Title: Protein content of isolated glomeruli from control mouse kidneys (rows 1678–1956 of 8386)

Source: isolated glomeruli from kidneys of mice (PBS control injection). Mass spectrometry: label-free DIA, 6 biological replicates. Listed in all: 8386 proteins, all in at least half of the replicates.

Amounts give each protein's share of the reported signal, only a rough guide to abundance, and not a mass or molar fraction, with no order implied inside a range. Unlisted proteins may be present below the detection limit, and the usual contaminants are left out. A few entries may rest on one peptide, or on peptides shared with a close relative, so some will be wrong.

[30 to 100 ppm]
* Abhd16a – Phosphatidylserine lipase ABHD16A [Q9Z1Q2]
* Ablim1 – Actin-binding LIM protein 1 [Q8K4G5]
* Acnat1 – Acyl-coenzyme A amino acid N-acyltransferase 1 [A2AKK5]
* Acsl1 – Long-chain-fatty-acid--CoA ligase 1 [P41216]
* Acsl5 – Long-chain-fatty-acid--CoA ligase 5 [Q8JZR0]
* Actr1a – Alpha-centractin [P61164]
* Acy1 – Aminoacylase-1 [Q99JW2]
* Adk – Adenosine kinase [P55264]
* Afg3l1 – Mitochondrial inner membrane m-AAA protease component AFG3L1 [Q920A7]
* Agk – Acylglycerol kinase, mitochondrial [Q9ESW4]
* Akr1b10 – Aldo-keto reductase family 1, member B10 (aldose reductase) [G5E895]
* Amdhd2 – N-acetylglucosamine-6-phosphate deacetylase [Q8JZV7]
* Api5 – Apoptosis inhibitor 5 [O35841]
* Arglu1 – Arginine and glutamate-rich protein 1 [Q3UL36]
* Arhgap23 – Rho GTPase-activating protein 23 [Q69ZH9]
* Arvcf – Splicing regulator ARVCF [P98203]
* As3mt – Arsenite methyltransferase [Q91WU5]
* Asah1 – Acid ceramidase [Q9WV54]
* Asph – Aspartyl/asparaginyl beta-hydroxylase [Q8BSY0]
* Atp11a – Phospholipid-transporting ATPase IH [P98197]
* Bag6 – Large proline-rich protein BAG6 [Q9Z1R2]
* Baz1b – Tyrosine-protein kinase BAZ1B [Q9Z277]
* C7 – Complement component C7 [D3YXF5]
* Ca12 – Carbonic anhydrase 12 [Q8CI85]
* Ca15 – Carbonic anhydrase 15 [Q99N23]
* Ca3 – Carbonic anhydrase 3 [P16015]
* Cacybp – Calcyclin-binding protein [Q9CXW3]
* Camk2d – Calcium/calmodulin-dependent protein kinase type II subunit delta [Q6PHZ2]
* Capn2 – Calpain-2 catalytic subunit [O08529]
* Capns1 – Calpain small subunit 1 [O88456]
* Carhsp1 – Calcium-regulated heat stable protein 1 [Q9CR86]
* Cav1 – Caveolin-1 [P49817]
* Cbx1 – Chromobox protein homolog 1 [P83917]
* Cd59a – CD59A glycoprotein [O55186]
* Cd9 – CD9 antigen [P40240]
* Cdc37 – Hsp90 co-chaperone Cdc37 [Q61081]
* Cdh1 – Cadherin-1 [P09803]
* Cers2 – Ceramide synthase 2 [Q924Z4]
* Chchd4 – Mitochondrial intermembrane space import and assembly protein 40 [Q8VEA4]
* Chchd7 – Coiled-coil-helix-coiled-coil-helix domain-containing protein 7 [Q8K2Q5]
* Chd4 – Chromodomain-helicase-DNA-binding protein 4 [Q6PDQ2]
* Cherp – Calcium homeostasis endoplasmic reticulum protein [Q8CGZ0]
* Chmp4b – Charged multivesicular body protein 4b [Q9D8B3]
* Cisd3 – CDGSH iron-sulfur domain-containing protein 3, mitochondrial [B1AR13]
* Ckb – Creatine kinase B-type [Q04447]
* Clip1 – CAP-Gly domain-containing linker protein 1 [Q922J3]
* Clpb – Mitochondrial disaggregase [Q60649]
* Clpp – ATP-dependent Clp protease proteolytic subunit, mitochondrial [O88696]
* Cmya5 – Cardiomyopathy-associated protein 5 [Q70KF4]
* Cnpy3 – Protein canopy homolog 3 [Q9DAU1]
* Col14a1 – Collagen alpha-1(XIV) chain [Q80X19]
* Cops4 – COP9 signalosome complex subunit 4 [O88544]
* Copz1 – Coatomer subunit zeta-1 [P61924]
* Coq3 – Ubiquinone biosynthesis O-methyltransferase, mitochondrial [Q8BMS4]
* Coq8a – Atypical kinase COQ8A, mitochondrial [Q60936]
* Cpd – Carboxypeptidase D [O89001]
* Cpsf2 – Cleavage and polyadenylation specificity factor subunit 2 [O35218]
* Csad – Cysteine sulfinic acid decarboxylase [Q9DBE0]
* Csde1 – Cold shock domain-containing protein E1 [Q91W50]
* Csnk2a1 – Casein kinase II subunit alpha [Q60737]
* Csnk2b – Casein kinase II subunit beta [P67871]
* Ctbp1 – C-terminal-binding protein 1 [O88712]
* Cth – Cystathionine gamma-lyase [Q8VCN5]
* Ctnnal1 – Alpha-catulin [O88327]
* Dars1 – Aspartate--tRNA ligase, cytoplasmic [Q922B2]
* Dbnl – Drebrin-like protein [Q62418]
* Ddx23 – RNA helicase [D3Z0M9]
* Ddx42 – ATP-dependent RNA helicase DDX42 [Q810A7]
* Dnah17 – Dynein axonemal heavy chain 17 [Q69Z23]
* Ecsit – Evolutionarily conserved signaling intermediate in Toll pathway, mitochondrial [Q9QZH6]
* Edf1 – Endothelial differentiation-related factor 1 [Q9JMG1]
* Efr3a – Protein EFR3 homolog A [Q8BG67]
* Eif3b – Eukaryotic translation initiation factor 3 subunit B [Q8JZQ9]
* Eif3e – Eukaryotic translation initiation factor 3 subunit E [P60229]
* Eif3g – Eukaryotic translation initiation factor 3 subunit G [Q9Z1D1]
* Elmo2 – Engulfment and cell motility protein 2 [Q8BHL5]
* Emc1 – ER membrane protein complex subunit 1 [Q8C7X2]
* Emc9 – ER membrane protein complex subunit 9 [Q9DB76]
* Entpd1 – Ectonucleoside triphosphate diphosphohydrolase 1 [P55772]
* Epcam – Epithelial cell adhesion molecule [Q99JW5]
* Ewsr1 – RNA-binding protein EWS [Q61545]
* Exoc1 – Exocyst complex component 1 [Q8R3S6]
* Faah – Fatty-acid amide hydrolase 1 [O08914]
* Fam151a – Protein FAM151A [Q8QZW3]
* Fam98b – Protein FAM98B [Q80VD1]
* Fcho2 – F-BAR domain only protein 2 [Q3UQN2]
* Fdx2 – Ferredoxin-2, mitochondrial [Q9CPW2]
* Fhl1 – Four and a half LIM domains protein 1 [P97447]
* Fhl3 – Four and a half LIM domains protein 3 [Q9R059]
* Fkbp5 – Peptidyl-prolyl cis-trans isomerase FKBP5 [Q64378]
* Fkbp8 – Peptidyl-prolyl cis-trans isomerase FKBP8 [O35465]
* Fmnl2 – Formin-like protein 2 [A2APV2]
* Fscn1 – Fascin [Q61553]
* Galm – Galactose mutarotase [Q8K157]
* Get3 – ATPase GET3 [O54984]
* Glrx3 – Glutaredoxin-3 [Q9CQM9]
* Golga2 – Golgin subfamily A member 2 [Q921M4]
* Gsk3b – Glycogen synthase kinase-3 beta [Q9WV60]
* H2bc21 – Histone H2B type 2-E [Q64524]
* Hars2 – Histidine--tRNA ligase, mitochondrial [Q99KK9]
* Hmga1 – High mobility group protein HMG-I/HMG-Y [P17095]
* Hmox2 – Heme oxygenase 2 [O70252]
* Hnrnph3 – Heterogeneous nuclear ribonucleoprotein H3 [D3Z3N4]
* Homer3 – Homer protein homolog 3 [Q99JP6]
* Hpcal1 – Hippocalcin-like protein 1 [P62748]
* Hpx – Hemopexin [Q91X72]
* Hsd3b4 – NADPH-dependent 3-keto-steroid reductase Hsd3b4 [Q61767]
* Hycc2 – Hyccin 2 [Q8C729]
* Ilf2 – Interleukin enhancer-binding factor 2 [Q9CXY6]
* Isca1 – Iron-sulfur cluster assembly 1 homolog, mitochondrial [Q9D924]
* Isca2 – Iron-sulfur cluster assembly 2 homolog, mitochondrial [Q9DCB8]
* Itga5 – Integrin alpha-5 [P11688]
* Itih2 – Inter-alpha-trypsin inhibitor heavy chain H2 [Q61703]
* Itpr1 – Inositol 1,4,5-trisphosphate-gated calcium channel ITPR1 [P11881]
* Iyd – Iodotyrosine deiodinase 1 [Q9DCX8]
* Khdrbs1 – KH domain-containing, RNA-binding, signal transduction-associated protein 1 [Q60749]
* Klf3 – Krueppel-like factor 3 [Q60980]
* Lama3 – Laminin subunit alpha-3 [Q61789]
* Larp4 – La-related protein 4 [Q8BWW4]
* Lmcd1 – LIM and cysteine-rich domains protein 1 [Q8VEE1]
* Lnpep – Leucyl-cystinyl aminopeptidase [Q8C129]
* Ltn1 – E3 ubiquitin-protein ligase listerin [Q6A009]
* Luzp1 – Leucine zipper protein 1 [Q8R4U7]
* Lyplal1 – Lysophospholipase-like protein 1 [Q3UFF7]
* Map7 – Ensconsin [O88735]
* Mapre3 – Microtubule-associated protein RP/EB family member 3 [Q6PER3]
* Mark1 – Serine/threonine-protein kinase MARK1 [Q8VHJ5]
* Mark2 – Serine/threonine-protein kinase MARK2 [Q05512]
* Mavs – Mitochondrial antiviral-signaling protein [Q8VCF0]
* Mep1b – Meprin A subunit beta [Q61847]
* Mfsd4b5 – Major facilitator superfamily domain-containing 4B5 [E9PYY6]
* MGI:1913671 – UPF0690 protein C1orf52 homolog [Q9CWU4]
* MGI:2140680 – UPF0688 protein C1orf174 homolog [Q80WR5]
* Mia2 – Melanoma inhibitory activity protein 2 [Q91ZV0]
* Mink1 – Misshapen-like kinase 1 [Q9JM52]
* Mlec – Malectin [Q6ZQI3]
* Mocs1 – Molybdenum cofactor biosynthesis protein 1 [Q5RKZ7]
* Mogs – Mannosyl-oligosaccharide glucosidase [Q80UM7]
* Mrc2 – C-type mannose receptor 2 [Q64449]
* Mrgprf – Mas-related G-protein coupled receptor member F [Q8VCJ6]
* Mrpl1 – Large ribosomal subunit protein uL1m [Q99N96]
* Mrpl11 – Large ribosomal subunit protein uL11m [Q9CQF0]
* Mrpl13 – Large ribosomal subunit protein uL13m [Q9D1P0]
* Mrpl14 – Large ribosomal subunit protein uL14m [Q9D1I6]
* Mrpl21 – Large ribosomal subunit protein bL21m [Q9D1N9]
* Mrpl28 – Large ribosomal subunit protein bL28m [Q9D1B9]
* Mrpl44 – Large ribosomal subunit protein mL44 [Q9CY73]
* Mrps28 – Small ribosomal subunit protein bS1m [Q9CY16]
* Mrps6 – Small ribosomal subunit protein bS6m [P58064]
* Mtch1 – Mitochondrial carrier homolog 1 [Q791T5]
* Mybbp1a – Myb-binding protein 1A [Q7TPV4]
* Mycbp – c-Myc-binding protein [Q9EQS3]
* Myo1b – Unconventional myosin-Ib [P46735]
* Myo7b – Unconventional myosin-VIIb [Q99MZ6]
* Nars1 – Asparagine--tRNA ligase, cytoplasmic [Q8BP47]
* Ndufaf2 – NADH dehydrogenase [ubiquinone] 1 alpha subcomplex assembly factor 2 [Q59J78]
* Ndufb6 – NADH dehydrogenase [ubiquinone] 1 beta subcomplex subunit 6 [Q3UIU2]
* Ndufv3 – NADH dehydrogenase [ubiquinone] flavoprotein 3, mitochondrial [Q8BK30]
* Nedd8 – Ubiquitin-like protein NEDD8 [P29595]
* Nexn – Nexilin [Q7TPW1]
* Nfu1 – NFU1 iron-sulfur cluster scaffold homolog, mitochondrial [Q9QZ23]
* Nostrin – Nostrin [Q6WKZ7]
* Nt5c – 5'(3')-deoxyribonucleotidase, cytosolic type [Q9JM14]
* Nudt5 – ADP-sugar pyrophosphatase [Q9JKX6]
* Ola1 – Obg-like ATPase 1 [Q9CZ30]
* Opa3 – Optic atrophy 3 protein homolog [Q505D7]
* Oplah – 5-oxoprolinase [Q8K010]
* P01660 – Ig kappa chain V-III region PC 3741/TEPC 111
* Pals2 – Protein PALS2 [Q9JLB0]
* Pbp2 – Phosphatidylethanolamine-binding protein 2 [Q8VIN1]
* Pdcd6 – Programmed cell death protein 6 [P12815]
* Pdk3 – [Pyruvate dehydrogenase (acetyl-transferring)] kinase isozyme 3, mitochondrial [Q922H2]
* Pfn2 – Profilin-2 [Q9JJV2]
* Phf5a – PHD finger-like domain-containing protein 5A [P83870]
* Pi16 – Peptidase inhibitor 16 [Q9ET66]
* Pip4p2 – Type 2 phosphatidylinositol 4,5-bisphosphate 4-phosphatase [Q9CZX7]
* Plau – Urokinase-type plasminogen activator [P06869]
* Plcb3 – 1-phosphatidylinositol 4,5-bisphosphate phosphodiesterase beta-3 [P51432]
* Plpp3 – Phospholipid phosphatase 3 [Q99JY8]
* Pmpca – Mitochondrial-processing peptidase subunit alpha [Q9DC61]
* Pnp – Purine nucleoside phosphorylase [P23492]
* Polr2b – DNA-directed RNA polymerase II subunit RPB2 [Q8CFI7]
* Ppfia1 – Ppfia1 protein [B2RXQ2]
* Ppp2cb – Serine/threonine-protein phosphatase 2A catalytic subunit beta isoform [P62715]
* Pqbp1 – Polyglutamine-binding protein 1 [Q91VJ5]
* Prpf19 – Pre-mRNA-processing factor 19 [Q99KP6]
* Prpf8 – Pre-mRNA-processing-splicing factor 8 [Q99PV0]
* Prxl2a – Peroxiredoxin-like 2A [Q9CYH2]
* Psmb1 – Proteasome subunit beta type-1 [O09061]
* Psmc2 – 26S proteasome regulatory subunit 7 [P46471]
* Psmc4 – 26S proteasome regulatory subunit 6B [P54775]
* Psmc6 – 26S proteasome regulatory subunit 10B [P62334]
* Psmd1 – 26S proteasome non-ATPase regulatory subunit 1 [Q3TXS7]
* Psmd13 – 26S proteasome non-ATPase regulatory subunit 13 [Q9WVJ2]
* Psmd4 – 26S proteasome non-ATPase regulatory subunit 4 [O35226]
* Pter – N-acetyltaurine hydrolase [Q60866]
* Ptgs1 – Prostaglandin G/H synthase 1 [P22437]
* Ptk2 – Focal adhesion kinase 1 [P34152]
* Ptpn14 – Tyrosine-protein phosphatase non-receptor type 14 [Q62130]
* Ptprf – Receptor-type tyrosine-protein phosphatase F [A2A8L5]
* Rab35 – Ras-related protein Rab-35 [Q6PHN9]
* Rad21 – Double-strand-break repair protein rad21 homolog [Q61550]
* Rbbp4 – Histone-binding protein RBBP4 [Q60972]
* Rbbp7 – Histone-binding protein RBBP7 [Q60973]
* Rbm19 – Probable RNA-binding protein 19 [Q8R3C6]
* Rbms1 – RNA-binding motif, single-stranded-interacting protein 1 [Q91W59]
* Rhob – Rho-related GTP-binding protein RhoB [P62746]
* Rmdn3 – Regulator of microtubule dynamics protein 3 [Q3UJU9]
* Rpl29 – Large ribosomal subunit protein eL29 [P47915]
* Rps6ka1 – Ribosomal protein S6 kinase alpha-1 [P18653]
* Rras – Ras-related protein R-Ras [P10833]
* Rspo3 – R-spondin-3 [Q2TJ95]
* Rsu1 – Ras suppressor protein 1 [Q01730]
* S100a11 – Protein S100-A11 [P50543]
* S100a9 – Protein S100-A9 [P31725]
* S100g – Protein S100-G [P97816]
* Sap25 – Histone deacetylase complex subunit SAP25 [Q1EHW4]
* Saraf – Store-operated calcium entry-associated regulatory factor [Q8R3Q0]
* Scarb2 – Lysosome membrane protein 2 [O35114]
* Sccpdh – Saccharopine dehydrogenase-like oxidoreductase [Q8R127]
* Scfd1 – Sec1 family domain-containing protein 1 [Q8BRF7]
* Scgb1a1 – Uteroglobin [Q06318]
* Scrn2 – Secernin-2 [Q8VCA8]
* Serpinb6 – Serpin B6 [Q60854]
* Serpinc1 – Antithrombin-III [P32261]
* Sgta – Small glutamine-rich tetratricopeptide repeat-containing protein alpha [Q8BJU0]
* Sh3bgrl3 – SH3 domain-binding glutamic acid-rich-like protein 3 [Q91VW3]
* Shank2 – SH3 and multiple ankyrin repeat domains protein 2 [Q80Z38]
* Shroom2 – Protein Shroom2 [A2ALU4]
* Sipa1 – Signal-induced proliferation-associated protein 1 [P46062]
* Skt – Sickle tail protein [A2AQ25]
* Slc16a10 – Monocarboxylate transporter 10 [Q3U9N9]
* Slmap – Sarcolemmal membrane-associated protein [Q3URD3]
* Smap2 – Stromal membrane-associated protein 2 [Q7TN29]
* Snap23 – Synaptosomal-associated protein 23 [O09044]
* Snap29 – Synaptosomal-associated protein 29 [Q9ERB0]
* Sntb1 – Beta-1-syntrophin [Q99L88]
* Snx6 – Sorting nexin-6 [Q6P8X1]
* Sqstm1 – Sequestosome-1 [Q64337]
* Srp54 – Signal recognition particle subunit SRP54 [P14576]
* Srsf10 – Serine/arginine-rich splicing factor 10 [Q9R0U0]
* Srsf11 – RRM domain-containing protein [E9Q6E5]
* Srsf9 – Serine/arginine-rich splicing factor 9 [Q9D0B0]
* Ssr4 – Translocon-associated protein subunit delta [Q62186]
* Ssrp1 – FACT complex subunit SSRP1 [Q08943]
* St6galnac2 – Alpha-N-acetylgalactosaminide alpha-2,6-sialyltransferase 2 [P70277]
* Stard10 – START domain-containing protein 10 [Q9JMD3]
* Strbp – Spermatid perinuclear RNA-binding protein [Q91WM1]
* Strn4 – Striatin-4 [P58404]
* Stub1 – E3 ubiquitin-protein ligase CHIP [Q9WUD1]
* Tbc1d10a – TBC1 domain family member 10A [P58802]
* Tcof1 – Treacle protein [O08784]
* Tial1 – Nucleolysin TIAR [P70318]
* Tom1 – Target of Myb1 membrane trafficking protein [O88746]
* Tor1aip1 – Torsin-1A-interacting protein 1 [Q921T2]
* Trappc8 – Trafficking protein particle complex 8 [A0A286YCX6]
* Tspan4 – Tetraspanin-4 [Q9DCK3]
* Tspan9 – Tetraspanin-9 [Q8BJU2]
* Tubb3 – Tubulin beta-3 chain [Q9ERD7]
* Txndc12 – Thioredoxin domain-containing protein 12 [Q9CQU0]
* U2af1l4 – Splicing factor U2AF 26 kDa subunit [Q8BGJ9]
* U2surp – U2 snRNP-associated SURP motif-containing protein [Q6NV83]
* Ube2i – SUMO-conjugating enzyme UBC9 [P63280]
* Ube2l3 – Ubiquitin-conjugating enzyme E2 L3 [P68037]
* Ubtf – Nucleolar transcription factor 1 [P25976]
* Ubxn4 – UBX domain-containing protein 4 [Q8VCH8]
* Uggt1 – UDP-glucose:glycoprotein glucosyltransferase 1 [Q6P5E4]
* Uqcr11 – Cytochrome b-c1 complex subunit 10 [Q9CPX8]
* Usp10 – Ubiquitin carboxyl-terminal hydrolase 10 [P52479]
* Usp5 – Ubiquitin carboxyl-terminal hydrolase 5 [P56399]
* Vps37a – Vacuolar protein sorting-associated protein 37A [Q8CHS8]
* Vwa5a – von Willebrand factor A domain-containing protein 5A [Q99KC8]
* Wdfy1 – WD repeat and FYVE domain-containing protein 1 [E9Q4P1]
* Xpnpep3 – Xaa-Pro aminopeptidase 3 [B7ZMP1]
* Xrn2 – 5'-3' exoribonuclease 2 [Q9DBR1]
* Yap1 – Transcriptional coactivator YAP1 [P46938]
* Yars1 – Tyrosine--tRNA ligase, cytoplasmic [Q91WQ3]
* Zmpste24 – CAAX prenyl protease 1 homolog [Q80W54]
* Znf326 – DBIRD complex subunit ZNF326 [O88291]